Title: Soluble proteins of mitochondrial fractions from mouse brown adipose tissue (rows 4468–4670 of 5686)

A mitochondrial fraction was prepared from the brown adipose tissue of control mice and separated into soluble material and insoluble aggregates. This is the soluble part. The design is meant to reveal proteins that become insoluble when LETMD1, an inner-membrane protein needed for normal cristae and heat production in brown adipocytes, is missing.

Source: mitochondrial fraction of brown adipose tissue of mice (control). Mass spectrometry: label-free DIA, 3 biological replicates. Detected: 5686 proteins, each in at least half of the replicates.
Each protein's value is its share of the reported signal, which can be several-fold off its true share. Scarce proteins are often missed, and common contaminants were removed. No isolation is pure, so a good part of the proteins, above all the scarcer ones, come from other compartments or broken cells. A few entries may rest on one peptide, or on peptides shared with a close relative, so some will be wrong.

rank	gene	description	share (ppm)	detected in	annotated in
4468	Enoph1	Enolase-phosphatase E1	7.5	3/3	cytoplasm and nucleus
4469	Top3b	DNA topoisomerase 3-beta-1	7.5	3/3	
4470	Samd9l	Sterile alpha motif domain-containing protein 9-like	7.5	2/3	early endosome and mitochondrion
4471	Jsrp1	Junctional sarcoplasmic reticulum protein 1	7.5	3/3	sarcoplasmic reticulum membrane and endoplasmic reticulum
4472	Fam171a1	Family with sequence similarity 171, member A1	7.5	3/3	
4473	Mical2	[F-actin]-monooxygenase MICAL2	7.5	3/3	cytoplasm and nucleus
4474	Depdc5	GATOR1 complex protein DEPDC5	7.5	2/3	lysosome and cytoplasm
4475	Nup205	Nucleoporin 205	7.5	3/3	
4476	Art4	Ecto-ADP-ribosyltransferase 4	7.5	2/3	membrane and cell membrane
4477	Gkap1	G kinase-anchoring protein 1	7.5	3/3	Golgi
4478	Retreg2	Reticulophagy regulator 2	7.5	2/3	endoplasmic reticulum
4479	Fhl3	Four and a half LIM domains protein 3	7.5	2/3	nucleus and cytoplasm
4480	Ppp2r5e	Serine/threonine-protein phosphatase 2A 56 kDa regulatory subunit epsilon isoform	7.4	3/3	cytoplasm
4481	Clmn	Calmin	7.4	3/3	membrane and cytoplasm
4482	Cog8	Conserved oligomeric Golgi complex subunit 8	7.4	3/3	Golgi
4483	Plcd3	1-phosphatidylinositol 4,5-bisphosphate phosphodiesterase delta-3	7.4	3/3	membrane and cytoplasm
4484	Septin8	Septin-8	7.4	3/3	cytoplasm and cytoskeleton
4485	Vamp7	Vesicle-associated membrane protein 7	7.4	3/3	cytoplasmic vesicle and secretory vesicle membrane
4486	Syngr2	Synaptogyrin-2	7.4	3/3	cytoplasmic vesicle membrane and cytoplasmic vesicle
4487	Sptlc2	Serine palmitoyltransferase 2	7.4	3/3	endoplasmic reticulum
4488	Ubap1	Ubiquitin-associated protein 1	7.4	3/3	cytoplasm and cytosol
4489	Sec23ip	SEC23-interacting protein	7.4	3/3	cytoplasmic vesicle and copii-coated vesicle membrane
4490	Chuk	Inhibitor of nuclear factor kappa-B kinase subunit alpha	7.4	2/3	cytoplasm and nucleus
4491	Klc2	Kinesin light chain	7.4	3/3	
4492	Dab2ip	Disabled homolog 2-interacting protein	7.4	3/3	cytoplasm and cell membrane
4493	Rae1	mRNA export factor	7.4	3/3	cytoplasm and nucleus
4494	Gbp7	Guanylate-binding protein 7	7.4	3/3	cytoplasmic vesicle membrane
4495	Tjp1	Tight junction protein 1	7.4	3/3	cell membrane and cell junction
4496	Mertk	Tyrosine-protein kinase Mer	7.4	3/3	cell membrane
4497	Gja1	Gap junction alpha-1 protein	7.4	3/3	cell membrane and cell junction
4498	Pus1	Pseudouridylate synthase 1 homolog	7.4	3/3	nucleus and cytoplasm
4499	Cdc5l	Cell division cycle 5-like protein	7.4	3/3	nucleus and cytoplasm
4500	Hps3	BLOC-2 complex member HPS3	7.4	2/3	cytoplasm and cytosol
4501	Myom1	Myomesin-1	7.4	3/3	
4502	Lmna	Prelamin-A/C	7.3	3/3	nucleus and nucleoplasm
4503	St7l	Suppressor of tumorigenicity 7 protein-like	7.3	2/3	membrane
4504	Gramd1b	Protein Aster-B	7.3	3/3	endoplasmic reticulum and cell membrane
4505	Galnt16	Polypeptide N-acetylgalactosaminyltransferase 16	7.3	2/3	Golgi
4506	Snu13	NHP2-like protein 1	7.3	3/3	nucleus and nucleolus
4507	Prkd1	Serine/threonine-protein kinase D1	7.3	3/3	cytoplasm and cell membrane
4508	Dpp3	Dipeptidyl peptidase 3	7.3	3/3	cytoplasm and cytosol
4509	Prpsap1	Phosphoribosyl pyrophosphate synthase-associated protein 1	7.3	3/3	
4510	Fer	Tyrosine-protein kinase Fer	7.3	3/3	cytoplasm and cytoskeleton
4511	Rbbp7	Histone-binding protein RBBP7	7.3	3/3	nucleus
4512	Map2k4	Dual specificity mitogen-activated protein kinase kinase 4	7.3	3/3	cytoplasm and nucleus
4513	Bmpr2	Bone morphogenetic protein receptor type-2	7.3	3/3	cell membrane
4514	P3h1	Prolyl 3-hydroxylase 1	7.3	3/3	endoplasmic reticulum and secreted
4515	Bin2	Bridging integrator 2	7.3	3/3	cytoplasm and cell projection
4516	Slc6a13	Sodium- and chloride-dependent GABA transporter 2	7.3	2/3	cell membrane and basolateral cell membrane
4517	Tbk1	Serine/threonine-protein kinase TBK1	7.3	3/3	cytoplasm
4518	Nceh1	Neutral cholesterol ester hydrolase 1	7.3	3/3	cell membrane and microsome
4519	Cxcl12	Stromal cell-derived factor 1	7.3	2/3	secreted
4520	Perm1	PGC-1 and ERR-induced regulator in muscle protein 1	7.3	3/3	cytoplasm and nucleus
4521	Ciao3	Cytosolic iron-sulfur assembly component 3	7.2	2/3	
4522	Sumf1	Formylglycine-generating enzyme	7.2	3/3	endoplasmic reticulum
4523	Slc43a3	Equilibrative nucleobase transporter 1	7.2	3/3	basolateral cell membrane
4524	Ogt	UDP-N-acetylglucosamine--peptide N-acetylglucosaminyltransferase 110 kDa subunit	7.2	3/3	cytoplasm and nucleus
4525	Cnot11	CCR4-NOT transcription complex subunit 11	7.2	3/3	cytoplasm and nucleus
4526	Kpna3	Importin subunit alpha-4	7.2	3/3	cytoplasm and nucleus
4527	P2rx7	P2X purinoceptor 7	7.2	3/3	cell membrane
4528	Slain2	SLAIN motif-containing protein 2	7.2	3/3	cytoplasm and cytoskeleton
4529	Bltp3b	Bridge-like lipid transfer protein family member 3B	7.2	3/3	cytoplasm and cytosol
4530	Pik3c2a	Phosphatidylinositol 4-phosphate 3-kinase C2 domain-containing subunit alpha	7.2	2/3	cell membrane and cytoplasmic vesicle
4531	Adap1	ArfGAP with dual PH domains 1	7.2	3/3	
4532	Nup188	Nucleoporin NUP188	7.2	3/3	nucleus and nuclear pore complex
4533	Arhgap25	Rho GTPase-activating protein 25	7.2	2/3	
4534	Ninj1	Ninjurin-1	7.2	3/3	cell membrane and synaptic cell membrane
4535	Cyp4f16	Cytochrome P450 CYP4F16	7.2	3/3	
4536	Lpar1	Lysophosphatidic acid receptor 1	7.2	3/3	cell surface and cell membrane
4537	Farp2	FERM, ARHGEF and pleckstrin domain-containing protein 2	7.2	3/3	
4538	Mtmr6	Phosphatidylinositol-3,5-bisphosphate 3-phosphatase MTMR6	7.2	3/3	cytoplasm and endoplasmic reticulum
4539	Ephb2	Ephrin type-B receptor 2	7.2	2/3	cell membrane and cell projection
4540	Mapk9	Mitogen-activated protein kinase 9	7.2	2/3	cytoplasm and nucleus
4541	Cadm3	Cell adhesion molecule 3	7.2	3/3	cell membrane and cell junction
4542	Arhgef2	Rho guanine nucleotide exchange factor 2	7.2	3/3	cytoplasm and cytoskeleton
4543	Pcnx3	Pecanex-like protein 3	7.2	3/3	membrane
4544	Arsg	Arylsulfatase G	7.2	3/3	lysosome
4545	Tsn	Translin	7.2	3/3	cytoplasm and nucleus
4546	Raver1	Ribonucleoprotein PTB-binding 1	7.2	3/3	nucleus and cytoplasm
4547	Atp7a	Copper-transporting ATPase 1	7.1	3/3	Golgi and cell membrane
4548	Fhip1b	FHF complex subunit HOOK-interacting protein 1B	7.1	3/3	
4549	Ablim1	Actin-binding LIM protein 1	7.1	3/3	
4550	Pgm2	Phosphopentomutase	7.1	3/3	cytoplasm and cytosol
4551	P06330	Ig heavy chain V region AC38 205.12	7.1	3/3	
4552	Cdv3	Protein CDV3	7.1	3/3	cytoplasm
4553	Plxnd1	Plexin-D1	7.1	3/3	cell membrane and cell projection
4554	Ero1b	ERO1-like protein beta	7.1	3/3	endoplasmic reticulum
4555	Epm2aip1	EPM2A-interacting protein 1	7.1	3/3	endoplasmic reticulum
4556	Mxra7	Matrix-remodeling-associated protein 7	7.1	3/3	membrane
4557	Mturn	Maturin	7.1	3/3	cytoplasm
4558	Masp2	Mannan-binding lectin serine protease 2	7.1	3/3	secreted
4559	Wasl	Actin nucleation-promoting factor WASL	7.1	3/3	cytoplasm and cytoskeleton
4560	Sf3b1	Splicing factor 3B subunit 1	7.1	3/3	nucleus
4561	Ttc1	Tetratricopeptide repeat protein 1	7.1	3/3	
4562	Plvap	Plasmalemma vesicle-associated protein	7.1	3/3	cell membrane and membrane
4563	Ifngr1	Interferon gamma receptor 1	7.1	3/3	cell membrane
4564	Dennd1b	DENN domain-containing protein 1B	7.1	3/3	cytoplasm and cytosol
4565	Flii	Protein flightless-1 homolog	7	3/3	nucleus and cytoplasm
4566	Psmb7	Proteasome subunit beta type-7	7	3/3	cytoplasm and nucleus
4567	Mapk8ip3	C-Jun-amino-terminal kinase-interacting protein 3	7	2/3	cytoplasm and Golgi
4568	Raf1	RAF proto-oncogene serine/threonine-protein kinase	7	3/3	cytoplasm and cell membrane
4569	Trappc2	Trafficking protein particle complex subunit 2	7	3/3	cytoplasm and perinuclear region
4570	Crlf3	Cytokine receptor-like factor 3	7	2/3	cytoplasm
4571	Babam2	BRISC and BRCA1-A complex member 2	7	3/3	cytoplasm and nucleus
4572	Pdlim7	PDZ and LIM domain protein 7	7	2/3	cytoplasm and cytoskeleton
4573	Nhlrc2	NHL repeat-containing protein 2	7	3/3	cytoplasm and cytosol
4574	Fbxo3	F-box only protein 3	7	3/3	nucleus
4575	Arhgap5	Rho GTPase-activating protein 5	7	3/3	cytoplasm and cell membrane
4576	Sh3bp4	SH3 domain-binding protein 4	7	3/3	membrane and clathrin-coated pit
4577	Znf598	E3 ubiquitin-protein ligase ZNF598	7	2/3	cytoplasm and cytosol
4578	Gnpda2	Glucosamine-6-phosphate deaminase 2	7	3/3	cytoplasm
4579	Tkfc	Triokinase/FMN cyclase	7	3/3	
4580	Fhod1	FH1/FH2 domain-containing protein 1	7	3/3	cytoplasm and cytosol
4581	Abat	4-aminobutyrate aminotransferase, mitochondrial	7	3/3	mitochondrion
4582	Eppk1	Epiplakin	7	3/3	cytoplasm and cytoskeleton
4583	Tjp2	Tight junction protein 2	7	3/3	cell junction and adherens junction
4584	Gtpbp10	GTP-binding protein 10	7	3/3	nucleus and nucleolus
4585	Lbp	Lipopolysaccharide-binding protein	7	2/3	secreted and cytoplasmic granule membrane
4586	Rpp14	Ribonuclease P protein subunit p14	7	3/3	
4587	Ano1	Anoctamin-1	7	3/3	apical cell membrane and presynapse
4588	Entpd6	Ectonucleoside triphosphate diphosphohydrolase 6	7	3/3	Golgi and secreted
4589	Gnl1	Guanine nucleotide-binding protein-like 1	6.9	3/3	
4590	Fam241a	Uncharacterized protein FAM241A	6.9	3/3	membrane
4591	Slc30a1	Proton-coupled zinc antiporter SLC30A1	6.9	3/3	cell membrane and basolateral cell membrane
4592	Abi1	Abl interactor 1	6.9	3/3	cytoplasm and nucleus
4593	Rpl22l1	Ribosomal protein eL22-like 1	6.9	3/3	
4594	Golph3l	Golgi phosphoprotein 3-like	6.9	3/3	Golgi
4595	Tubgcp4	Gamma-tubulin complex component 4	6.9	2/3	cytoplasm and cytoskeleton
4596	Gmppa	Mannose-1-phosphate guanylyltransferase regulatory subunit alpha	6.9	3/3	cytoplasm
4597	Stk39	STE20/SPS1-related proline-alanine-rich protein kinase	6.9	3/3	cytoplasm and nucleus
4598	C8g	Complement component C8 gamma chain	6.9	3/3	secreted and target cell membrane
4599	Themis2	Protein THEMIS2	6.9	3/3	nucleus and cytoplasm
4600	Angptl4	Angiopoietin-related protein 4	6.9	3/3	secreted and extracellular space
4601	Als2cl	ALS2 C-terminal-like protein	6.9	3/3	cytoplasm
4602	Psme3	Proteasome activator complex subunit 3	6.9	3/3	nucleus and cytoplasm
4603	Nbeal1	Neurobeachin-like 1	6.9	3/3	
4604	Gtf2f1	General transcription factor IIF subunit 1	6.9	3/3	nucleus
4605	Mybbp1a	Myb-binding protein 1A	6.9	3/3	nucleus and nucleolus
4606	P01786	Ig heavy chain V region MOPC 47A	6.9	3/3	
4607	Sec13	Protein SEC13 homolog	6.9	3/3	cytoplasmic vesicle and copii-coated vesicle membrane
4608	Dop1b	Protein DOP1B	6.9	3/3	early endosome membrane and Golgi
4609	Abcc10	ATP-binding cassette sub-family C member 10	6.9	3/3	cell membrane and basolateral cell membrane
4610	Dcaf7	DDB1- and CUL4-associated factor 7	6.9	2/3	cytoplasm and nucleus
4611	Arhgef15	Rho guanine nucleotide exchange factor 15	6.9	3/3	cell projection and dendrite
4612	Ankle2	Ankyrin repeat and LEM domain-containing protein 2	6.9	3/3	endoplasmic reticulum
4613	Xpo5	Exportin-5	6.9	3/3	nucleus and cytoplasm
4614	Myh3	Myosin-3	6.9	2/3	cytoplasm and myofibril
4615	Ube4b	Ubiquitin conjugation factor E4 B	6.9	3/3	cytoplasm and nucleus
4616	Mterf4	Transcription termination factor 4, mitochondrial	6.9	3/3	mitochondrion
4617	Cnot3	CCR4-NOT transcription complex subunit 3	6.9	3/3	nucleus and cytoplasm
4618	Git2	ARF GTPase-activating protein GIT2	6.8	3/3	
4619	Cog1	Conserved oligomeric Golgi complex subunit 1	6.8	3/3	Golgi
4620	Mzt1	Mitotic-spindle organizing protein 1	6.8	2/3	cytoplasm and cytoskeleton
4621	Oxr1	Oxidation resistance protein 1	6.8	3/3	mitochondrion and nucleus
4622	Grb2	Growth factor receptor-bound protein 2	6.8	3/3	nucleus and cytoplasm
4623	Ncf1	Neutrophil cytosol factor 1	6.8	3/3	cytoplasm and cytosol
4624	Tnip1	TNFAIP3-interacting protein 1	6.8	2/3	cytoplasm and nucleus
4625	Steep1	STING ER exit protein	6.8	2/3	cytoplasm and endoplasmic reticulum
4626	Fam13a	Protein FAM13A	6.8	3/3	
4627	Itpk1	Inositol-tetrakisphosphate 1-kinase	6.8	3/3	
4628	Vasp	Vasodilator-stimulated phosphoprotein	6.8	3/3	cytoplasm and cytoskeleton
4629	Tmem70	Transmembrane protein 70, mitochondrial	6.8	3/3	mitochondrion
4630	Casp6	Caspase-6	6.8	2/3	cytoplasm and nucleus
4631	Pip4k2a	Phosphatidylinositol 5-phosphate 4-kinase type-2 alpha	6.8	3/3	cell membrane and nucleus
4632	P4ha2	Prolyl 4-hydroxylase subunit alpha-2	6.8	3/3	endoplasmic reticulum
4633	Lsm8	U6 snRNA-associated Sm-like protein LSm8	6.8	3/3	nucleus
4634	Bcl2	Apoptosis regulator Bcl-2	6.8	3/3	mitochondrion and nucleus
4635	Igkv4-53	Immunoglobulin kappa variable 4-53	6.8	2/3	
4636	B3glct	Beta-1,3-glucosyltransferase	6.8	3/3	endoplasmic reticulum
4637	Sephs1	Selenide, water dikinase 1	6.8	3/3	cell membrane and nucleus
4638	Unc93b1	Protein unc-93 homolog B1	6.8	3/3	endoplasmic reticulum and endosome
4639	Ksr1	Kinase suppressor of Ras 1	6.8	3/3	cytoplasm and membrane
4640	Irgm2	Immunity-related GTPase family M protein 2	6.8	3/3	cytoplasmic vesicle membrane and Golgi
4641	Secisbp2	Selenocysteine insertion sequence-binding protein 2	6.7	2/3	cytoplasm and nucleus
4642	Commd2	COMM domain-containing protein 2	6.7	3/3	cytoplasm
4643	Whr1	Winged helix repair factor 1	6.7	3/3	nucleus
4644	Xrcc6	X-ray repair cross-complementing protein 6	6.7	3/3	nucleus and chromosome
4645	Srd5a3	Polyprenal reductase	6.7	3/3	endoplasmic reticulum
4646	Ushbp1	Harmonin-binding protein USHBP1	6.7	3/3	
4647	Dnaaf10	Dynein axonemal assembly factor 10	6.7	3/3	dynein axonemal particle
4648	Nup35	Nucleoporin NUP35	6.7	2/3	nucleus and nuclear pore complex
4649	Th	Tyrosine 3-monooxygenase	6.7	3/3	cytoplasm and perinuclear region
4650	Pxn	Paxillin	6.7	3/3	cytoplasm and cytoskeleton
4651	Supt16h	FACT complex subunit SPT16	6.6	2/3	nucleus and chromosome
4652	Prorsd1	Prolyl-tRNA synthetase associated domain-containing protein 1	6.6	3/3	
4653	Nae1	NEDD8-activating enzyme E1 regulatory subunit	6.6	3/3	cell membrane
4654	Ifi205a	Interferon-activable protein 205-A	6.6	3/3	nucleus
4655	Htt	Huntingtin	6.6	3/3	cytoplasm and nucleus
4656	Wnk2	Serine/threonine-protein kinase WNK2	6.6	2/3	cytoplasm and cell membrane
4657	Fitm1	Fat storage-inducing transmembrane protein 1	6.6	2/3	endoplasmic reticulum
4658	C1qb	Complement C1q subcomponent subunit B	6.6	3/3	secreted and cell surface
4659	Ube2z	Ubiquitin-conjugating enzyme E2 Z	6.6	3/3	cytoplasm and nucleus
4660	Setd7	Histone-lysine N-methyltransferase SETD7	6.6	2/3	nucleus and chromosome
4661	Mocs3	Adenylyltransferase and sulfurtransferase MOCS3	6.6	3/3	cytoplasm and cytosol
4662	Sh3pxd2a	SH3 and PX domain-containing protein 2A	6.6	3/3	cytoplasm and cell projection
4663	Igfals	Insulin-like growth factor-binding protein complex acid labile subunit	6.6	3/3	secreted and extracellular space
4664	Nck1	SH2/SH3 adapter protein Nck1	6.6	3/3	cytoplasm and endoplasmic reticulum
4665	Map4k5	Mitogen-activated protein kinase kinase kinase kinase 5	6.6	3/3	cytoplasm
4666	Aimp2	Aminoacyl tRNA synthase complex-interacting multifunctional protein 2	6.6	3/3	cytoplasm and cytosol
4667	Pcyox1l	Prenylcysteine oxidase 1-like	6.6	3/3	secreted
4668	Ankmy2	Ankyrin repeat and MYND domain-containing protein 2	6.6	3/3	cell projection and cilium
4669	Smim1	Small integral membrane protein 1	6.6	3/3	cell membrane
4670	Snx7	Sorting nexin-7	6.6	3/3	